**Cytochrome b5 heme-binding domain-containing protein (CYB5A), Felis catus [A0ABI7X656]**

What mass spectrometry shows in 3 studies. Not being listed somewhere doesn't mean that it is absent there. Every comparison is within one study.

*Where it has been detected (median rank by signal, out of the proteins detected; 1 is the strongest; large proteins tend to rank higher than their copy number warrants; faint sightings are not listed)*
- oocytes: #650 of 3200 (1 study)
- renal medulla: #1200 of 2400 (1 study)
- skeletal muscle: #1100 of 2100 (1 study)
- renal cortex: #1300 of 2600 (1 study)